# Proteins of human frontal cortex from older adults without Alzheimer's disease [1-333 of 3338]

Post-mortem frontal cortex from older control donors of differing APOE genotype was extracted with MPLEx, which recovers proteins and lipids from the same piece of tissue. Tryptic peptides were analysed by LC-IMS-MS, and proteins were ranked by spectral counts.

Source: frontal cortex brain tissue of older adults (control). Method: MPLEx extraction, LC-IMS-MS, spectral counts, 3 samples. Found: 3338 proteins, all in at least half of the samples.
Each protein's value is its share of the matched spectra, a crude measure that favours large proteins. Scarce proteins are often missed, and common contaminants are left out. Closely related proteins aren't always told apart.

rank	gene	protein	share (%)	seen in
1	TUBA1B	Tubulin alpha-1B chain	1.8	3/3
2	DPYSL2	Dihydropyrimidinase-related protein 2	1.3	3/3
3	GAPDH	Glyceraldehyde-3-phosphate dehydrogenase	1.1	3/3
4	ACTB/ACTG1	Actin, cytoplasmic 1	1	2/3
5	TUBB4B	Tubulin beta-4B chain	0.96	3/3
6	SPTAN1	Spectrin alpha chain, non-erythrocytic 1	0.75	3/3
7	ENO1	Alpha-enolase	0.72	3/3
8	HBB	Hemoglobin subunit beta	0.72	3/3
9	CKB	Creatine kinase B-type	0.69	3/3
10	ALDOA	Fructose-bisphosphate aldolase A	0.69	3/3
11	GNB1	Guanine nucleotide-binding protein G(I)/G(S)/G(T) subunit beta-1	0.69	3/3
12	SPTBN1	Spectrin beta chain, non-erythrocytic 1	0.61	3/3
13	STXBP1	Syntaxin-binding protein 1	0.59	3/3
14	HBA1	Hemoglobin subunit alpha	0.58	3/3
15	SYN1	Synapsin-1	0.57	3/3
16	DYNC1H1	Cytoplasmic dynein 1 heavy chain 1	0.56	3/3
17	TUBB2A	Tubulin beta-2A chain	0.53	3/3
18	ATP1A3	Sodium/potassium-transporting ATPase subunit alpha-3	0.51	3/3
19	ATP5F1B	ATP synthase F(1) complex subunit beta, mitochondrial	0.51	3/3
20	UCHL1	Ubiquitin carboxyl-terminal hydrolase isozyme L1	0.48	3/3
21	CLTC	Clathrin heavy chain 1	0.48	3/3
22	MAP2	Microtubule-associated protein 2	0.45	3/3
23	SYN2	Synapsin-2	0.41	3/3
24	MAP1B	Microtubule-associated protein 1B	0.4	3/3
25	ANK2	Ankyrin-2	0.4	3/3
26	PKM	Pyruvate kinase PKM	0.4	3/3
27	PLEC	Plectin	0.39	3/3
28	TUBB2B	Tubulin beta-2B chain	0.39	3/3
29	HSPD1	60 kDa heat shock protein, mitochondrial	0.38	3/3
30	TUBB4A	Tubulin beta-4A chain	0.37	3/3
31	HSPA8	Heat shock cognate 71 kDa protein	0.35	3/3
32	CNP	2',3'-cyclic-nucleotide 3'-phosphodiesterase	0.34	3/3
33	ALDOC	Fructose-bisphosphate aldolase C	0.34	3/3
34	CAMK2A	Calcium/calmodulin-dependent protein kinase type II subunit alpha	0.33	3/3
35	VDAC1	Non-selective voltage-gated ion channel VDAC1	0.33	3/3
36	ALB	Albumin	0.3	3/3
37	GNAO1	Guanine nucleotide-binding protein G(o) subunit alpha	0.3	3/3
38	NSF	Vesicle-fusing ATPase	0.3	3/3
39	ENO2	Gamma-enolase	0.29	3/3
40	DNM1	Dynamin-1	0.29	3/3
41	ATP5F1A	ATP synthase F(1) complex subunit alpha, mitochondrial	0.29	3/3
42	MAP1A	Microtubule-associated protein 1A	0.27	3/3
43	HSP90AA1	Heat shock protein HSP 90-alpha	0.26	3/3
44	MDH2	Malate dehydrogenase, mitochondrial	0.26	3/3
45	TUBB3	Tubulin beta-3 chain	0.26	3/3
46	GFAP	Glial fibrillary acidic protein	0.25	3/3
47	LDHB	L-lactate dehydrogenase B chain	0.25	3/3
48	VIM	Vimentin	0.25	3/3
49	PPP3R1	Calcineurin subunit B type 1	0.24	3/3
50	ATP6V1A	V-type proton ATPase catalytic subunit A	0.24	3/3
51	NEFM	Neurofilament medium polypeptide	0.23	3/3
52	BSN	Protein bassoon	0.21	3/3
53	CKMT1A	Creatine kinase U-type, mitochondrial	0.21	3/3
54	CRYAB	Alpha-crystallin B chain	0.21	3/3
55	AP2B1	AP-2 complex subunit beta	0.21	3/3
56	TNR	Tenascin-R	0.2	3/3
57	GDI1	Rab GDP dissociation inhibitor alpha	0.2	3/3
58	ACO2	Aconitate hydratase, mitochondrial	0.2	3/3
59	UBA1	Ubiquitin-like modifier-activating enzyme 1	0.2	3/3
60	SYT1	Synaptotagmin-1	0.19	3/3
61	YWHAG	14-3-3 protein gamma	0.19	3/3
62	INA	Alpha-internexin	0.19	3/3
63	PGK1	Phosphoglycerate kinase 1	0.19	3/3
64	NEFL	Neurofilament light polypeptide	0.19	3/3
65	CRMP1	Dihydropyrimidinase-related protein 1	0.18	3/3
66	CNTN1	Contactin-1	0.18	3/3
67	DLD	Dihydrolipoyl dehydrogenase, mitochondrial	0.18	3/3
68	CALM_HUMAN	Calmodulin	0.18	3/3
69	ATP6V1B2	V-type proton ATPase subunit B, brain isoform	0.17	3/3
70	GPI	Glucose-6-phosphate isomerase	0.17	3/3
71	FASN	Fatty acid synthase	0.16	3/3
72	EEF1A1	Elongation factor 1-alpha 1	0.16	3/3
73	MAPT	Microtubule-associated protein tau	0.16	3/3
74	VCP	Transitional endoplasmic reticulum ATPase	0.16	3/3
75	ACTN1	Alpha-actinin-1	0.16	3/3
76	TLN2	Talin-2	0.16	3/3
77	SPTBN2	Spectrin beta chain, non-erythrocytic 2	0.16	3/3
78	MBP	Myelin basic protein	0.16	3/3
79	MYH10	Myosin-10	0.16	3/3
80	HK1	Hexokinase-1	0.15	3/3
81	CFL1	Cofilin-1	0.15	3/3
82	LDHA	L-lactate dehydrogenase A chain	0.15	3/3
83	ALDH2	Aldehyde dehydrogenase, mitochondrial	0.15	3/3
84	MYO5A	Unconventional myosin-Va	0.15	3/3
85	RTN4	Reticulon-4	0.15	3/3
86	DMXL2	DmX-like protein 2	0.14	3/3
87	HSP90AB1	Heat shock protein HSP 90-beta	0.14	3/3
88	PYGB	Glycogen phosphorylase, brain form	0.14	3/3
89	EPB41L3	Band 4.1-like protein 3	0.14	3/3
90	ANXA6	Annexin A6	0.14	3/3
91	NRCAM	Neuronal cell adhesion molecule	0.14	3/3
92	AHNAK	Neuroblast differentiation-associated protein AHNAK	0.14	3/3
93	YWHAZ	14-3-3 protein zeta/delta	0.13	3/3
94	TUBA1A	Tubulin alpha-1A chain	0.13	3/3
95	PPIA	Peptidyl-prolyl cis-trans isomerase A	0.13	3/3
96	NCAM1	Neural cell adhesion molecule 1	0.13	3/3
97	AMPH	Amphiphysin	0.13	3/3
98	GOT2	Aspartate aminotransferase, mitochondrial	0.13	3/3
99	NFASC	Neurofascin	0.13	3/3
100	ATP5F1D	ATP synthase F(1) complex subunit delta, mitochondrial	0.13	3/3
101	COX5B	Cytochrome c oxidase subunit 5B, mitochondrial	0.13	3/3
102	UQCRC1	Cytochrome b-c1 complex subunit 1, mitochondrial	0.13	3/3
103	PGAM1	Phosphoglycerate mutase 1	0.13	3/3
104	CRYM	Ketimine reductase mu-crystallin	0.13	3/3
105	MDH1	Malate dehydrogenase, cytoplasmic	0.13	3/3
106	ADD1	Alpha-adducin	0.13	3/3
107	NDUFS1	NADH-ubiquinone oxidoreductase 75 kDa subunit, mitochondrial	0.13	3/3
108	SLC25A4	ADP/ATP translocase 1	0.13	3/3
109	TUBB8	Tubulin beta-8 chain	0.12	3/3
110	CAND1	Cullin-associated NEDD8-dissociated protein 1	0.12	3/3
111	HSPA12A	Heat shock 70 kDa protein 12A	0.12	3/3
112	ATP6V0A1	V-type proton ATPase 116 kDa subunit a 1	0.12	3/3
113	HSPA1A/HSPA1B	Heat shock 70 kDa protein 1A	0.12	3/3
114	GLUD1	Glutamate dehydrogenase 1, mitochondrial	0.12	3/3
115	AP2A1	AP-2 complex subunit alpha-1	0.12	3/3
116	PFKP	ATP-dependent 6-phosphofructokinase, platelet type	0.12	3/3
117	PPP3CA	Protein phosphatase 3 catalytic subunit alpha	0.12	3/3
118	GNB2	Guanine nucleotide-binding protein G(I)/G(S)/G(T) subunit beta-2	0.12	3/3
119	EEF2	Elongation factor 2	0.12	3/3
120	ABAT	4-aminobutyrate aminotransferase, mitochondrial	0.12	3/3
121	TUBB	Tubulin beta chain	0.12	3/3
122	OXCT1	Succinyl-CoA:3-ketoacid coenzyme A transferase 1, mitochondrial	0.12	3/3
123	GLS	Glutaminase kidney isoform, mitochondrial	0.12	3/3
124	GLUL	Glutamine synthetase	0.12	3/3
125	BCAN	Brevican core protein	0.12	3/3
126	ATP1A1	Sodium/potassium-transporting ATPase subunit alpha-1	0.12	3/3
127	GOT1	Aspartate aminotransferase, cytoplasmic	0.12	3/3
128	DNM1L	Dynamin-1-like protein	0.11	3/3
129	NPEPPS	Puromycin-sensitive aminopeptidase	0.11	3/3
130	AP2A2	AP-2 complex subunit alpha-2	0.11	3/3
131	PLCB1	1-phosphatidylinositol 4,5-bisphosphate phosphodiesterase beta-1	0.11	3/3
132	GRP75_HUMAN	Stress-70 protein, mitochondrial	0.11	3/3
133	GDA	Guanine deaminase	0.11	3/3
134	VDAC2	Non-selective voltage-gated ion channel VDAC2	0.11	3/3
135	PACSIN1	Protein kinase C and casein kinase substrate in neurons protein 1	0.11	3/3
136	NCKAP1	Nck-associated protein 1	0.11	3/3
137	SEPTIN7	Septin-7	0.11	3/3
138	ATP2B2	Plasma membrane calcium-transporting ATPase 2	0.11	3/3
139	YWHAE	14-3-3 protein epsilon	0.11	3/3
140	OPA1	Dynamin-like GTPase OPA1, mitochondrial	0.11	3/3
141	PRDX2	Peroxiredoxin-2	0.11	3/3
142	GSN	Gelsolin	0.11	3/3
143	DDAH1	N(G),N(G)-dimethylarginine dimethylaminohydrolase 1	0.11	3/3
144	TKT	Transketolase	0.11	3/3
145	HSPH1	Heat shock protein 105 kDa	0.11	3/3
146	ACTC1	Actin, alpha cardiac muscle 1	0.11	3/3
147	ADD2	Beta-adducin	0.11	3/3
148	TF	Serotransferrin	0.11	3/3
149	OGDH	2-oxoglutarate dehydrogenase complex component E1	0.11	3/3
150	SYNJ1	Synaptojanin-1	0.11	3/3
151	ATP2B4	Plasma membrane calcium-transporting ATPase 4	0.1	3/3
152	CTNNA2	Catenin alpha-2	0.1	3/3
153	MAP6	Microtubule-associated protein 6	0.1	3/3
154	DPYSL3	Dihydropyrimidinase-related protein 3	0.1	3/3
155	AARS1	Alanine--tRNA ligase, cytoplasmic	0.099	3/3
156	FSCN1	Fascin	0.099	3/3
157	MYH9	Myosin-9	0.099	3/3
158	CNTNAP1	Contactin-associated protein 1	0.099	3/3
159	TUBA4A	Tubulin alpha-4A chain	0.099	3/3
160	SEPTIN11	Septin-11	0.098	3/3
161	DCTN1	Dynactin subunit 1	0.098	3/3
162	NCDN	Neurochondrin	0.097	3/3
163	ATP1A2	Sodium/potassium-transporting ATPase subunit alpha-2	0.096	3/3
164	SNAP91	Clathrin coat assembly protein AP180	0.096	3/3
165	STX1A	Syntaxin-1A	0.096	3/3
166	HSP90B1	Endoplasmin	0.095	3/3
167	MACF1	Microtubule-actin cross-linking factor 1, isoforms 1/2/3/4/5	0.094	3/3
168	SCRN1	Secernin-1	0.093	3/3
169	BASP1	Brain acid soluble protein 1	0.093	3/3
170	ANK3	Ankyrin-3	0.093	3/3
171	PRKCG	Protein kinase C gamma type	0.093	3/3
172	IMMT	MICOS complex subunit MIC60	0.092	3/3
173	PPP2R1A	Serine/threonine-protein phosphatase 2A 65 kDa regulatory subunit A alpha isoform	0.092	3/3
174	FLNA	Filamin-A	0.092	3/3
175	GRP78_HUMAN	78 kDa glucose-regulated protein	0.091	3/3
176	VCAN	Versican core protein	0.091	3/3
177	IDH2	Isocitrate dehydrogenase [NADP], mitochondrial	0.09	3/3
178	CNDP2	Cytosolic non-specific dipeptidase	0.089	3/3
179	SOD2	Superoxide dismutase [Mn], mitochondrial	0.089	3/3
180	PARK7	Parkinson disease protein 7	0.089	3/3
181	SEPTIN5	Septin-5	0.089	3/3
182	EHD3	EH domain-containing protein 3	0.089	3/3
183	CTSD	Cathepsin D	0.088	3/3
184	PEBP1	Phosphatidylethanolamine-binding protein 1	0.088	3/3
185	VPS35	Vacuolar protein sorting-associated protein 35	0.088	3/3
186	CS	Citrate synthase, mitochondrial	0.088	3/3
187	SH3GL2	Endophilin-A1	0.088	3/3
188	VSNL1	Visinin-like protein 1	0.088	3/3
189	RYR2	Ryanodine receptor 2	0.087	3/3
190	YWHAH	14-3-3 protein eta	0.087	3/3
191	USP5	Ubiquitin carboxyl-terminal hydrolase 5	0.087	3/3
192	MAPK1	Mitogen-activated protein kinase 1	0.087	3/3
193	L1CAM	Neural cell adhesion molecule L1	0.086	3/3
194	OXR1	Oxidation resistance protein 1	0.086	3/3
195	STIP1	Stress-induced-phosphoprotein 1	0.086	3/3
196	AKAP12	A-kinase anchor protein 12	0.085	3/3
197	SIRPA	Tyrosine-protein phosphatase non-receptor type substrate 1	0.085	3/3
198	CMC1_HUMAN	Calcium-binding mitochondrial carrier protein Aralar1	0.084	3/3
199	PHB1	Prohibitin 1	0.084	3/3
200	CYFIP2	Cytoplasmic FMR1-interacting protein 2	0.084	3/3
201	BIN1	Myc box-dependent-interacting protein 1	0.084	3/3
202	FH	Fumarate hydratase, mitochondrial	0.084	3/3
203	GNAI1	Guanine nucleotide-binding protein G(i) subunit alpha-1	0.084	3/3
204	NCAN	Neurocan core protein	0.084	3/3
205	SNAP25	Synaptosomal-associated protein 25	0.083	3/3
206	HSPA4	Heat shock 70 kDa protein 4	0.083	3/3
207	PDIA3	Protein disulfide-isomerase A3	0.083	3/3
208	TLN1	Talin-1	0.083	3/3
209	SEPTIN3	Neuronal-specific septin-3	0.082	3/3
210	UQCRC2	Cytochrome b-c1 complex subunit 2, mitochondrial	0.081	3/3
211	ATP2A2	Sarcoplasmic/endoplasmic reticulum calcium ATPase 2	0.081	3/3
212	DPYSL5	Dihydropyrimidinase-related protein 5	0.081	3/3
213	LRPPRC	Leucine-rich PPR motif-containing protein, mitochondrial	0.08	3/3
214	PDHB	Pyruvate dehydrogenase E1 component subunit beta, mitochondrial	0.08	3/3
215	EPB41L1	Band 4.1-like protein 1	0.08	3/3
216	YWHAQ	14-3-3 protein theta	0.08	3/3
217	LGALS1	Galectin-1	0.08	3/3
218	HADHA	Trifunctional enzyme subunit alpha, mitochondrial	0.079	3/3
219	A2M	Alpha-2-macroglobulin	0.079	3/3
220	IPO5	Importin-5	0.079	3/3
221	DLG4	Disks large homolog 4	0.079	3/3
222	SLC1A2	Excitatory amino acid transporter 2	0.079	3/3
223	SGIP1	SH3-containing GRB2-like protein 3-interacting protein 1	0.079	3/3
224	CAP2	Adenylyl cyclase-associated protein 2	0.078	3/3
225	CACNA2D1	Voltage-dependent calcium channel subunit alpha-2/delta-1	0.078	3/3
226	CCT5	T-complex protein 1 subunit epsilon	0.078	3/3
227	KIF21A	Kinesin-like protein KIF21A	0.077	3/3
228	ALDH1L1	Cytosolic 10-formyltetrahydrofolate dehydrogenase	0.077	3/3
229	DPP6	A-type potassium channel modulatory protein DPP6	0.077	3/3
230	ARF3	ADP-ribosylation factor 3	0.076	3/3
231	ATP1B1	Sodium/potassium-transporting ATPase subunit beta-1	0.076	3/3
232	WDR1	WD repeat-containing protein 1	0.076	3/3
233	TRIM2	Tripartite motif-containing protein 2	0.076	3/3
234	GANAB	Neutral alpha-glucosidase AB	0.076	3/3
235	ME1	NADP-dependent malic enzyme	0.076	3/3
236	ALDH7A1	Alpha-aminoadipic semialdehyde dehydrogenase	0.076	3/3
237	QDPR	Dihydropteridine reductase	0.076	3/3
238	PRDX5	Peroxiredoxin-5, mitochondrial	0.076	3/3
239	CCT3	T-complex protein 1 subunit gamma	0.075	3/3
240	PTPRZ1	Receptor-type tyrosine-protein phosphatase zeta	0.075	3/3
241	PRDX6	Peroxiredoxin-6	0.075	3/3
242	TPPP	Tubulin polymerization-promoting protein	0.075	3/3
243	CCT2	T-complex protein 1 subunit beta	0.073	3/3
244	NDRG2	Protein NDRG2	0.073	3/3
245	HNRNPA2B1	Heterogeneous nuclear ribonucleoproteins A2/B1	0.073	3/3
246	TMOD2	Tropomodulin-2	0.073	3/3
247	CALR	Calreticulin	0.073	3/3
248	SDHA	Succinate dehydrogenase [ubiquinone] flavoprotein subunit, mitochondrial	0.073	3/3
249	DCLK1	Serine/threonine-protein kinase DCLK1	0.073	3/3
250	RAB3A	Ras-related protein Rab-3A	0.073	3/3
251	DNM3	Dynamin-3	0.073	3/3
252	ACTBL2	Beta-actin-like protein 2	0.073	3/3
253	NAPB	Beta-soluble NSF attachment protein	0.072	3/3
254	DPYSL4	Dihydropyrimidinase-related protein 4	0.072	3/3
255	ADD3	Gamma-adducin	0.072	3/3
256	GPHN	Gephyrin	0.072	3/3
257	GDI2	Rab GDP dissociation inhibitor beta	0.071	3/3
258	GARS1	Glycine--tRNA ligase	0.071	3/3
259	SYNGAP1	Ras/Rap GTPase-activating protein SynGAP	0.07	3/3
260	CAMK2B	Calcium/calmodulin-dependent protein kinase type II subunit beta	0.07	3/3
261	PRKCB	Protein kinase C beta type	0.07	3/3
262	SYNPO	Synaptopodin	0.069	3/3
263	SEPTIN9	Septin-9	0.069	3/3
264	WDR7	WD repeat-containing protein 7	0.069	3/3
265	CANX	Calnexin	0.069	3/3
266	IGSF8	Immunoglobulin superfamily member 8	0.069	3/3
267	ALDH6A1	Methylmalonate-semialdehyde/malonate-semialdehyde dehydrogenase [acylating], mitochondrial	0.069	3/3
268	ACOT7	Cytosolic acyl coenzyme A thioester hydrolase	0.069	3/3
269	PGM1	Phosphoglucomutase-1	0.069	3/3
270	TPI1	Triosephosphate isomerase	0.068	3/3
271	PDHA1	Pyruvate dehydrogenase E1 component subunit alpha, somatic form, mitochondrial	0.068	3/3
272	PDXK	Pyridoxal kinase	0.068	3/3
273	CTNNB1	Catenin beta-1	0.068	3/3
274	NNT	NAD(P) transhydrogenase, mitochondrial	0.068	3/3
275	ACTN2	Alpha-actinin-2	0.067	3/3
276	LONP1	Lon protease homolog, mitochondrial	0.067	3/3
277	PLXNA1	Plexin-A1	0.067	3/3
278	ACTN4	Alpha-actinin-4	0.067	3/3
279	ATP5F1C	ATP synthase F(1) complex subunit gamma, mitochondrial	0.067	3/3
280	DST	Dystonin	0.067	3/3
281	PI4KA	Phosphatidylinositol 4-kinase alpha	0.067	3/3
282	KBTBD11	Kelch repeat and BTB domain-containing protein 11	0.067	3/3
283	SLC25A6	ADP/ATP translocase 3	0.066	3/3
284	SNCB	Beta-synuclein	0.066	3/3
285	PDE2A	cGMP-dependent 3',5'-cyclic phosphodiesterase	0.066	3/3
286	PCMT1	Protein-L-isoaspartate(D-aspartate) O-methyltransferase	0.066	3/3
287	OGDHL	2-oxoglutarate dehydrogenase-like, mitochondrial	0.066	3/3
288	DCTN2	Dynactin subunit 2	0.066	3/3
289	AP2M1	AP-2 complex subunit mu	0.066	3/3
290	PRDX1	Peroxiredoxin-1	0.066	3/3
291	DNAJC6	Auxilin	0.066	3/3
292	KIF5C	Kinesin heavy chain isoform 5C	0.066	3/3
293	CADPS	Calcium-dependent secretion activator 1	0.066	3/3
294	AAK1	AP2-associated protein kinase 1	0.065	3/3
295	SV2A	Synaptic vesicle glycoprotein 2A	0.065	3/3
296	KPNB1	Importin subunit beta-1	0.065	3/3
297	PFKM	ATP-dependent 6-phosphofructokinase, muscle type	0.065	3/3
298	LSAMP	Limbic system-associated membrane protein	0.065	3/3
299	TCP1	T-complex protein 1 subunit alpha	0.064	3/3
300	CAMKV	CaM kinase-like vesicle-associated protein	0.064	3/3
301	EIF5A	Eukaryotic translation initiation factor 5A-1	0.064	3/3
302	CCT6A	T-complex protein 1 subunit zeta	0.064	3/3
303	AP3B2	AP-3 complex subunit beta-2	0.064	3/3
304	DLG2	Disks large homolog 2	0.064	3/3
305	MAP2K1	Dual specificity mitogen-activated protein kinase kinase 1	0.064	3/3
306	ATP6V1F	V-type proton ATPase subunit F	0.064	3/3
307	HUWE1	E3 ubiquitin-protein ligase HUWE1	0.063	3/3
308	IGHG1	Immunoglobulin gamma-1 heavy chain	0.063	3/3
309	PAK1	Serine/threonine-protein kinase PAK 1	0.063	3/3
310	CHL1	Neural cell adhesion molecule L1-like protein	0.063	3/3
311	CCT7	T-complex protein 1 subunit eta	0.063	3/3
312	SLC12A5	Solute carrier family 12 member 5	0.062	3/3
313	CADM2	Cell adhesion molecule 2	0.062	3/3
314	PGD	6-phosphogluconate dehydrogenase, decarboxylating	0.062	3/3
315	USP14	Ubiquitin carboxyl-terminal hydrolase 14	0.062	3/3
316	ATP8A1	Phospholipid-transporting ATPase IA	0.062	3/3
317	ME3	NADP-dependent malic enzyme, mitochondrial	0.062	3/3
318	ATIC	Bifunctional purine biosynthesis protein ATIC	0.062	3/3
319	HYOU1	Hypoxia up-regulated protein 1	0.062	3/3
320	IDH3A	Isocitrate dehydrogenase [NAD] subunit alpha, mitochondrial	0.062	3/3
321	ATP2B1	Plasma membrane calcium-transporting ATPase 1	0.062	3/3
322	NDUFS2	NADH dehydrogenase [ubiquinone] iron-sulfur protein 2, mitochondrial	0.062	3/3
323	MAOB	Amine oxidase [flavin-containing] B	0.062	3/3
324	AP1B1	AP-1 complex subunit beta-1	0.062	3/3
325	STX1B	Syntaxin-1B	0.062	3/3
326	ALDH4A1	Delta-1-pyrroline-5-carboxylate dehydrogenase, mitochondrial	0.061	3/3
327	PDCD6IP	Programmed cell death 6-interacting protein	0.061	3/3
328	PHGDH	D-3-phosphoglycerate dehydrogenase	0.061	3/3
329	ALDH5A1	Succinate-semialdehyde dehydrogenase, mitochondrial	0.061	3/3
330	CCT8	T-complex protein 1 subunit theta	0.061	3/3
331	PPT1	Palmitoyl-protein thioesterase 1	0.061	3/3
332	PRKAR2B	cAMP-dependent protein kinase type II-beta regulatory subunit	0.061	3/3
333	EEF1A2	Elongation factor 1-alpha 2	0.06	3/3

Synaptic and dendritic proteins such as synapsins, CaMKII alpha and MAP2 are prominent alongside tubulins and glycolytic enzymes, which fits cortical grey matter. Hemoglobin and albumin reflect residual blood.